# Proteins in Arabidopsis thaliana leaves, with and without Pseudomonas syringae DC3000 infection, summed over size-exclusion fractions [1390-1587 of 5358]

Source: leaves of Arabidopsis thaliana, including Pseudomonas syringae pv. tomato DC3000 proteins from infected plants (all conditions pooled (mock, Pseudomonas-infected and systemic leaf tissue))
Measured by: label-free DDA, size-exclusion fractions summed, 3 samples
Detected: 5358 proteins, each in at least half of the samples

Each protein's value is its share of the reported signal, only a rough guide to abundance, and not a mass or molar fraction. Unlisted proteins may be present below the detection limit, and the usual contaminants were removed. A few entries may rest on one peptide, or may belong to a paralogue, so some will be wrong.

symbol	name	matched species	share (ppm)	detected in
PYRD	Riboflavin biosynthesis protein PYRD, chloroplastic	Arabidopsis thaliana	68	3/3
PBE2	Proteasome subunit beta type-5-B	Arabidopsis thaliana	68	3/3
rplK	Large ribosomal subunit protein uL11	Pseudomonas syringae	67	3/3
leuB	3-isopropylmalate dehydrogenase	Pseudomonas syringae	67	3/3
RPL6A	Large ribosomal subunit protein eL6z	Arabidopsis thaliana	67	3/3
RACK1C	Small ribosomal subunit protein RACK1x	Arabidopsis thaliana	67	3/3
FTRC	Ferredoxin-thioredoxin reductase catalytic chain, chloroplastic	Arabidopsis thaliana	67	3/3
tig	Trigger factor	Pseudomonas syringae	67	3/3
4CLL5	Peroxisomal OPC-8:0-CoA ligase 1	Arabidopsis thaliana	67	3/3
HISN3	1-(5-phosphoribosyl)-5-[(5-phosphoribosylamino)methylideneamino] imidazole-4-carboxamide isomerase HISN3, chloroplastic	Arabidopsis thaliana	67	3/3
RPL37B	Large ribosomal subunit protein eL37y	Arabidopsis thaliana	67	3/3
KDSA1	2-dehydro-3-deoxyphosphooctonate aldolase 1	Arabidopsis thaliana	67	3/3
NQR	ARP protein	Arabidopsis thaliana	67	3/3
ACLA-1	ATP-citrate synthase alpha chain protein 1	Arabidopsis thaliana	67	3/3
SOT17	Cytosolic sulfotransferase 17	Arabidopsis thaliana	66	3/3
GRIP	Protein GRIP	Arabidopsis thaliana	66	3/3
SSI2	Acyl-[acyl-carrier-protein] desaturase	Arabidopsis thaliana	66	3/3
GGPPS1	Heterodimeric geranylgeranyl pyrophosphate synthase large subunit 1, chloroplastic	Arabidopsis thaliana	66	3/3
SCPL26	Serine carboxypeptidase-like 26	Arabidopsis thaliana	66	3/3
PSPTO_3983	Dps family protein	Pseudomonas syringae	66	3/3
UGD3	UDP-glucose 6-dehydrogenase 3	Arabidopsis thaliana	66	3/3
rplS	Large ribosomal subunit protein bL19	Pseudomonas syringae	66	3/3
CSI1	Protein CELLULOSE SYNTHASE INTERACTIVE 1	Arabidopsis thaliana	66	3/3
At2g25280	AmmeMemoRadiSam system protein B	Arabidopsis thaliana	66	3/3
At1g07040	2-oxoadipate dioxygenase/decarboxylase, chloroplastic	Arabidopsis thaliana	66	3/3
PSA3	Photosystem I assembly factor PSA3, chloroplastic	Arabidopsis thaliana	66	3/3
RPS10B	Small ribosomal subunit protein eS10y	Arabidopsis thaliana	66	3/3
OTU2	OVARIAN TUMOR DOMAIN-containing deubiquitinating enzyme 2	Arabidopsis thaliana	66	3/3
gabD-2	Succinate-semialdehyde dehydrogenase	Pseudomonas syringae	65	3/3
RHM2	Trifunctional UDP-glucose 4,6-dehydratase/UDP-4-keto-6-deoxy-D-glucose 3,5-epimerase/UDP-4-keto-L-rhamnose-reductase RHM2	Arabidopsis thaliana	65	3/3
TPS11	Probable alpha,alpha-trehalose-phosphate synthase [UDP-forming] 11	Arabidopsis thaliana	65	3/3
ACX3	Acyl-coenzyme A oxidase 3, peroxisomal	Arabidopsis thaliana	65	3/3
PSPTO_3356	Isocitrate dehydrogenase [NADP]	Pseudomonas syringae	65	3/3
GGAT2	Glutamate--glyoxylate aminotransferase 2	Arabidopsis thaliana	65	3/3
At1g08110	Lactoylglutathione lyase	Arabidopsis thaliana	65	3/3
UKL1	Uridine/cytidine kinase UKL1, chloroplastic	Arabidopsis thaliana	65	3/3
PPA2	Soluble inorganic pyrophosphatase 2	Arabidopsis thaliana	65	3/3
KAT5	3-ketoacyl-CoA thiolase 5, peroxisomal	Arabidopsis thaliana	65	3/3
At4g15545	Uncharacterized protein At4g15545	Arabidopsis thaliana	64	3/3
At4g03200	Catalytics	Arabidopsis thaliana	64	3/3
F1P2.110	Alpha/beta-Hydrolases superfamily protein	Arabidopsis thaliana	64	3/3
CLC2	Clathrin light chain 2	Arabidopsis thaliana	64	3/3
TSBTYPE2	tryptophan synthase	Arabidopsis thaliana	64	3/3
rplJ	Large ribosomal subunit protein uL10	Pseudomonas syringae	64	3/3
ANN1	Annexin D1	Arabidopsis thaliana	64	3/3
hupB	DNA-binding protein HU-beta	Pseudomonas syringae	64	3/3
RPL31C	Large ribosomal subunit protein eL31x	Arabidopsis thaliana	64	3/3
rpsL	Small ribosomal subunit protein uS12	Pseudomonas syringae	64	3/3
PRFB1	Peptide chain release factor PrfB1, chloroplastic	Arabidopsis thaliana	64	3/3
NTF2	Nuclear transport factor 2	Arabidopsis thaliana	64	3/3
T20H2.2	Thioredoxin superfamily protein	Arabidopsis thaliana	64	3/3
RPS26C	Small ribosomal subunit protein eS26x	Arabidopsis thaliana	64	3/3
At1g47710	Serpin-ZX	Arabidopsis thaliana	64	3/3
rpoA	DNA-directed RNA polymerase subunit alpha	Pseudomonas syringae	64	3/3
G6PD6	Glucose-6-phosphate 1-dehydrogenase 6, cytoplasmic	Arabidopsis thaliana	64	3/3
At2g30170	Probable protein phosphatase 2C 26	Arabidopsis thaliana	64	3/3
CCR1	Cinnamoyl-CoA reductase 1	Arabidopsis thaliana	64	3/3
rplN	Large ribosomal subunit protein uL14	Pseudomonas syringae	64	3/3
MAM1	methylthioalkylmalate synthase	Arabidopsis thaliana	64	3/3
ATG8E	Autophagy-related protein 8e	Arabidopsis thaliana	63	3/3
CDKA-1	Cyclin-dependent kinase A-1	Arabidopsis thaliana	63	3/3
rplD	Large ribosomal subunit protein uL4	Pseudomonas syringae	63	3/3
SDH1-1	Succinate dehydrogenase [ubiquinone] flavoprotein subunit 1, mitochondrial	Arabidopsis thaliana	63	3/3
VPS53	Vacuolar protein sorting-associated protein 53 A	Arabidopsis thaliana	63	3/3
At4g29680	Alkaline-phosphatase-like family protein	Arabidopsis thaliana	63	3/3
ASB2	Anthranilate synthase beta subunit 2, chloroplastic	Arabidopsis thaliana	63	3/3
At2g47710	Adenine nucleotide alpha hydrolases-like superfamily protein	Arabidopsis thaliana	63	3/3
SPK1	Guanine nucleotide exchange factor SPIKE 1	Arabidopsis thaliana	62	3/3
GC5	Golgin candidate 5	Arabidopsis thaliana	62	3/3
PHOT2	non-specific serine/threonine protein kinase	Arabidopsis thaliana	62	3/3
ABCI7	Protein ABCI7, chloroplastic	Arabidopsis thaliana	62	3/3
SDRA	Short-chain dehydrogenase/reductase SDRA	Arabidopsis thaliana	62	3/3
At2g30150	UDP-Glycosyltransferase superfamily protein	Arabidopsis thaliana	62	3/3
HSP70-2	Heat shock 70 kDa protein 2	Arabidopsis thaliana	62	3/3
pnp	Polyribonucleotide nucleotidyltransferase	Pseudomonas syringae	62	3/3
GYRBM	DNA gyrase subunit B, mitochondrial	Arabidopsis thaliana	62	3/3
RPN3B	26S proteasome non-ATPase regulatory subunit 3 homolog B	Arabidopsis thaliana	62	3/3
At2g47970	NPL4-like protein 2	Arabidopsis thaliana	62	3/3
At1g03030	At1g03030	Arabidopsis thaliana	62	3/3
At5g21060	Homoserine dehydrogenase	Arabidopsis thaliana	62	3/3
GRXS17	Monothiol glutaredoxin-S17	Arabidopsis thaliana	62	3/3
At3g18860	AT3g18860/MCB22_3	Arabidopsis thaliana	62	3/3
HPD	4-hydroxyphenylpyruvate dioxygenase	Arabidopsis thaliana	62	3/3
DRP3A	Dynamin-related protein 3A	Arabidopsis thaliana	62	3/3
ALDH10A9	Aminoaldehyde dehydrogenase ALDH10A9, peroxisomal	Arabidopsis thaliana	62	3/3
FLA9	Fasciclin-like arabinogalactan protein 9	Arabidopsis thaliana	61	3/3
RGP1	UDP-arabinopyranose mutase 1	Arabidopsis thaliana	61	3/3
RPS30A	Small ribosomal subunit protein eS30z/eS30y/eS30x	Arabidopsis thaliana	61	3/3
surA	Chaperone SurA	Pseudomonas syringae	61	3/3
BGLU42	Beta-glucosidase 42	Arabidopsis thaliana	61	3/3
PFP-BETA1	Pyrophosphate--fructose 6-phosphate 1-phosphotransferase subunit beta 1	Arabidopsis thaliana	61	3/3
USP	UDP-sugar pyrophosphorylase	Arabidopsis thaliana	61	3/3
PCK1	Phosphoenolpyruvate carboxykinase (ATP) 1	Arabidopsis thaliana	61	3/3
HGL1	Alpha glucosidase-like protein	Arabidopsis thaliana	61	3/3
RAD23D	Ubiquitin receptor RAD23d	Arabidopsis thaliana	61	3/3
BXL6	Probable beta-D-xylosidase 6	Arabidopsis thaliana	61	3/3
PSPTO_1340	carbonic anhydrase	Pseudomonas syringae	61	3/3
cynT	Carbonic anhydrase	Pseudomonas syringae	61	3/3
CUAO	Amine oxidase	Arabidopsis thaliana	61	3/3
HISN6B	histidinol-phosphate transaminase	Arabidopsis thaliana	61	3/3
URE	Urease	Arabidopsis thaliana	60	3/3
HST	Shikimate O-hydroxycinnamoyltransferase	Arabidopsis thaliana	60	3/3
RBSK	Ribokinase	Arabidopsis thaliana	60	3/3
BETAB-AD	Beta-adaptin-like protein B	Arabidopsis thaliana	60	3/3
PFK4	ATP-dependent 6-phosphofructokinase 4, chloroplastic	Arabidopsis thaliana	60	3/3
MNC6.16	At5g53620	Arabidopsis thaliana	60	3/3
UGT72B1	UDP-glycosyltransferase 72B1	Arabidopsis thaliana	60	3/3
CLPP2	ATP-dependent Clp protease proteolytic subunit 2, mitochondrial	Arabidopsis thaliana	60	3/3
At1g11930	Pyridoxal phosphate homeostasis protein	Arabidopsis thaliana	60	3/3
rpsJ	Small ribosomal subunit protein uS10	Pseudomonas syringae	60	3/3
RPS27B	Small ribosomal subunit protein eS27y	Arabidopsis thaliana	60	3/3
PSPTO_5071	UPF0312 protein PSPTO_5071	Pseudomonas syringae	60	2/3
SVR3	Putative elongation factor TypA-like SVR3, chloroplastic	Arabidopsis thaliana	60	3/3
CP12-2	Calvin cycle protein CP12-2, chloroplastic	Arabidopsis thaliana	60	3/3
CA1	Carbonic anhydrase	Arabidopsis thaliana	60	3/3
LSF1	Phosphoglucan phosphatase LSF1, chloroplastic	Arabidopsis thaliana	60	3/3
At4g19880	Glutathione S-transferase family protein	Arabidopsis thaliana	59	3/3
PUB1	Probable ubiquitin conjugation factor E4	Arabidopsis thaliana	59	3/3
DJ1E	DJ-1 protein homolog E	Arabidopsis thaliana	59	3/3
BGAL4	Beta-galactosidase 4	Arabidopsis thaliana	59	3/3
GSTU27	Glutathione S-transferase U27	Arabidopsis thaliana	59	3/3
At3g28220	AT3g28220/T19D11_3	Arabidopsis thaliana	59	3/3
MDB19.5	Alpha/beta-Hydrolases superfamily protein	Arabidopsis thaliana	59	3/3
PDK	[Pyruvate dehydrogenase (acetyl-transferring)] kinase, mitochondrial	Arabidopsis thaliana	59	3/3
MKK2	Mitogen-activated protein kinase kinase 2	Arabidopsis thaliana	59	3/3
F2A19.140	AT3g61540/F2A19_140	Arabidopsis thaliana	59	3/3
AHASS1	Acetolactate synthase small subunit 1, chloroplastic	Arabidopsis thaliana	59	3/3
At2g33255	Haloacid dehalogenase-like hydrolase domain-containing protein At2g33255	Arabidopsis thaliana	59	3/3
MJK13.11	AT3g15450/MJK13_11	Arabidopsis thaliana	59	3/3
UGT71B1	UDP-glycosyltransferase 71B1	Arabidopsis thaliana	59	3/3
PME61	Probable pectinesterase/pectinesterase inhibitor 61	Arabidopsis thaliana	58	3/3
T22I11.11	Secondary thiamine-phosphate synthase enzyme	Arabidopsis thaliana	58	3/3
At2g27680	At2g27680/F15K20.22	Arabidopsis thaliana	58	3/3
SKL2	Probable inactive shikimate kinase like 2, chloroplastic	Arabidopsis thaliana	58	3/3
BGLU16	Beta glucosidase 16	Arabidopsis thaliana	58	3/3
EIF6-2	Eukaryotic translation initiation factor 6-2	Arabidopsis thaliana	58	3/3
HSP70-14	Heat shock 70 kDa protein 14	Arabidopsis thaliana	58	3/3
BGLU26	Beta-glucosidase 26, peroxisomal	Arabidopsis thaliana	58	3/3
CRRSP38	Cysteine-rich repeat secretory protein 38	Arabidopsis thaliana	57	3/3
GLB1	Nitrogen regulatory protein P-II homolog	Arabidopsis thaliana	57	3/3
TTL	Uric acid degradation bifunctional protein TTL	Arabidopsis thaliana	57	3/3
ACP3	Acyl carrier protein 3, chloroplastic	Arabidopsis thaliana	57	3/3
osmC	Osmotically inducible protein	Pseudomonas syringae	57	3/3
BIG2	Brefeldin A-inhibited guanine nucleotide-exchange protein 2	Arabidopsis thaliana	57	3/3
E1-BETA-2	Pyruvate dehydrogenase E1 component subunit beta-3, chloroplastic	Arabidopsis thaliana	57	3/3
leuC	3-isopropylmalate dehydratase large subunit	Pseudomonas syringae	57	3/3
PAHX	Phytanoyl-CoA dioxygenase	Arabidopsis thaliana	57	3/3
CGS1	Cystathionine gamma-synthase 1, chloroplastic	Arabidopsis thaliana	57	3/3
AGP31	Non-classical arabinogalactan protein 31	Arabidopsis thaliana	57	3/3
GRXC2	Glutaredoxin-C2	Arabidopsis thaliana	56	3/3
VPS54	Vacuolar protein sorting-associated protein 54, chloroplastic	Arabidopsis thaliana	56	3/3
NOT1	Transcription regulator	Arabidopsis thaliana	56	3/3
At2g29340	Tropinone reductase homolog At2g29340	Arabidopsis thaliana	56	3/3
ORP3C	Oxysterol-binding protein-related protein 3C	Arabidopsis thaliana	56	3/3
SAG13	Senescence-associated protein 13	Arabidopsis thaliana	56	3/3
MDN11.10	2-oxoglutarate (2OG) and Fe(II)-dependent oxygenase superfamily protein	Arabidopsis thaliana	56	3/3
CTPA2	Carboxyl-terminal-processing peptidase 2, chloroplastic	Arabidopsis thaliana	56	3/3
PSPTO_0547	PrkA AAA domain-containing protein	Pseudomonas syringae	56	3/3
At2g34810	Berberine bridge enzyme-like 16	Arabidopsis thaliana	56	3/3
PPL1	PsbP-like protein 1, chloroplastic	Arabidopsis thaliana	56	3/3
PYR4	Dihydroorotase, mitochondrial	Arabidopsis thaliana	55	3/3
ITPK1	Inositol-tetrakisphosphate 1-kinase 1	Arabidopsis thaliana	55	3/3
QPT	Nicotinate-nucleotide pyrophosphorylase [carboxylating]	Arabidopsis thaliana	55	3/3
At3g15020	Malate dehydrogenase 2, mitochondrial	Arabidopsis thaliana	55	3/3
RPS3B	Small ribosomal subunit protein uS3y	Arabidopsis thaliana	55	3/3
At1g29660	GDSL esterase/lipase At1g29660	Arabidopsis thaliana	55	3/3
TUBA6	Tubulin alpha-6 chain	Arabidopsis thaliana	55	3/3
GET3D	ATPase GET3D, chloroplastic	Arabidopsis thaliana	55	3/3
NRPB2	DNA-directed RNA polymerase II subunit 2	Arabidopsis thaliana	55	3/3
At1g55090	Glutamine-dependent NAD(+) synthetase	Arabidopsis thaliana	55	3/3
At3g54760	Dentin sialophosphoprotein-like protein	Arabidopsis thaliana	55	3/3
rplV	Large ribosomal subunit protein uL22	Pseudomonas syringae	55	3/3
BGAL8	Beta-galactosidase	Arabidopsis thaliana	55	3/3
NUDT26	Nudix hydrolase 26, chloroplastic	Arabidopsis thaliana	55	3/3
RPL28A	Large ribosomal subunit protein eL28z	Arabidopsis thaliana	54	3/3
ENO1	Enolase 1, chloroplastic	Arabidopsis thaliana	54	3/3
CWINV1	Beta-fructofuranosidase, insoluble isoenzyme CWINV1	Arabidopsis thaliana	54	3/3
ISS1	Aromatic aminotransferase ISS1	Arabidopsis thaliana	54	3/3
SOT15	Cytosolic sulfotransferase 15	Arabidopsis thaliana	54	3/3
ABCF3	ABC transporter F family member 3	Arabidopsis thaliana	54	3/3
At1g32160	At1g32160/F3C3_6	Arabidopsis thaliana	54	3/3
At2g20760	Clathrin light chain 1	Arabidopsis thaliana	54	3/3
T23J7.130	Aldose 1-epimerase	Arabidopsis thaliana	54	3/3
At4g39280	phenylalanine--tRNA ligase	Arabidopsis thaliana	54	3/3
NFS2	Cysteine desulfurase 1, chloroplastic	Arabidopsis thaliana	54	3/3
UCH3	Ubiquitin carboxyl-terminal hydrolase 3	Arabidopsis thaliana	54	3/3
At5g55860	WEB family protein At5g55860	Arabidopsis thaliana	54	3/3
PRXQ	Peroxiredoxin Q, chloroplastic	Arabidopsis thaliana	54	3/3
HSP93-III	Clp ATPase	Arabidopsis thaliana	53	3/3
LSMT-L	[Fructose-bisphosphate aldolase]-lysine N-methyltransferase, chloroplastic	Arabidopsis thaliana	53	3/3
CAT1	Catalase-1	Arabidopsis thaliana	53	3/3
CRL1	NAD(P)-binding Rossmann-fold superfamily protein	Arabidopsis thaliana	53	3/3
hcp-2	Secreted protein Hcp	Pseudomonas syringae	53	3/3
RPN9A	26S proteasome non-ATPase regulatory subunit 13 homolog A	Arabidopsis thaliana	53	3/3
RPS29A	Small ribosomal subunit protein uS14z/uS14y/uS14x	Arabidopsis thaliana	53	3/3
At4g28706	At4g29227	Arabidopsis thaliana	53	3/3
LOG8	Cytokinin riboside 5'-monophosphate phosphoribohydrolase LOG8	Arabidopsis thaliana	53	3/3
ATJ3	Chaperone protein dnaJ 3	Arabidopsis thaliana	53	3/3